At3g04170 – Germin-like protein subfamily 1 member 3, Arabidopsis thaliana

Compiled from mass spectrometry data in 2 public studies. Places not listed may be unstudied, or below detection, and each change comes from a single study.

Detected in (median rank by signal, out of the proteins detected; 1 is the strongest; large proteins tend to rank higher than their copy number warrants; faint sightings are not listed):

- seed	rank 2800 of 7800 (1 study)

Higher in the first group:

- Cvi-0 vs Col-0, imbibed seeds, polysomal fraction [seeds of Arabidopsis thaliana accession Cvi-0 vs seeds of Arabidopsis thaliana accession Col-0]: 7.4-fold (n=3)

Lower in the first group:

- imbibed (48 h) vs after-ripened seeds, monosomal fraction [seeds of Arabidopsis thaliana accession Cvi-0]: 4.8-fold (n=3)